PCDH8 (Protocadherin-8), Homo sapiens

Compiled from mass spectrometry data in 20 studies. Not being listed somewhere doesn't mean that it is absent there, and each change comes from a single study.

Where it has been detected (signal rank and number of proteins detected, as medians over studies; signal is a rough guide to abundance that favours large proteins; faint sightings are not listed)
- Ewing sarcoma cells  no. 590 of 7300 (1 study)
- COR-L24 cells  no. 1600 of 8500 (1 study)
- D283 Med cells  no. 1900 of 9600 (1 study)
- cerebrospinal fluid  no. 800 of 1300 (4 studies, 360 to 1100)
- skeletal muscle  no. 1800 of 5100 (1 study)
- hippocampal graft (Homo sapiens with Mus musculus)  no. 2900 of 7600 (1 study)
- prefrontal cortex  no. 3700 of 8500 (1 study)
- hippocampus  no. 3200 of 5300 (1 study)
- U937 cells  no. 3000 of 4400 (1 study)
- A2780 cells  no. 4100 of 7300 (1 study)

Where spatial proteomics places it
- plasma membrane  iNeurons

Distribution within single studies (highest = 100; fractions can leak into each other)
- COR-L24 cells 100, TT cells 5

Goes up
- cortical organoids (IDMA medium) vs undifferentiated iPSCs [10-week cortical organoids differentiated from human induced pluripotent stem cells vs human induced pluripotent stem cells (UCLiOO017-A-1 line)]: quantified only in IDMA organoid (n=3)
- cortical organoids (BrainPhys medium) vs undifferentiated iPSCs [10-week cortical organoids differentiated from human induced pluripotent stem cells vs human induced pluripotent stem cells (UCLiOO017-A-1 line)]: quantified only in BrainPhys organoid (n=3)
- Ngn2-induced neurons (18 days) vs hiPSCs [human hiPSC-derived Ngn2-induced neurons vs human hiPSCs]: 11x (n=2)
- day 1 vs day 0 of neuronal differentiation [H9 human embryonic stem cells differentiating into induced neurons by NGN2 induction]: quantified only in day 1 (n=2)
- day 3 of neuronal differentiation vs undifferentiated iPSCs [human KOLF2.1J iPSCs differentiated into neurons in culture]: 3.3x (n=5)
- day 10 of neuronal differentiation vs undifferentiated iPSCs [human KOLF2.1J iPSCs differentiated into neurons in culture]: 2.8x (n=5)
- day 14 of neuronal differentiation vs undifferentiated iPSCs [human KOLF2.1J iPSCs differentiated into neurons in culture]: 3.3x (n=5)
- day 21 of neuronal differentiation vs undifferentiated iPSCs [human KOLF2.1J iPSCs differentiated into neurons in culture]: 4.7x (n=5)
- day 28 of neuronal differentiation vs undifferentiated iPSCs [human KOLF2.1J iPSCs differentiated into neurons in culture]: 4.5x (n=5)
- day 3 vs day 0 of neuronal induction, 2D culture [human ReNcell neural stem cells differentiated into neurons]: 5.6x (n=2)
- day 8 vs day 0 of neuronal induction, 2D culture [human ReNcell neural stem cells differentiated into neurons]: 4.8x (n=2)
- day 18 vs day 0 of neuronal induction, 2D culture [human ReNcell neural stem cells differentiated into neurons]: 1.6x (n=2)
- day 3 vs day 0 of neuronal induction, 3D culture [human ReNcell neural stem cells differentiated into neurons]: 4.8x (n=2); this study has 2 more such comparisons

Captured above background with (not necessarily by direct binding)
- mouse anti-ITM2B pull-down vs mouse IgG control [anti-ITM2B immunoprecipitates from post-mortem human retina]: 13x (n=3, technical repeats)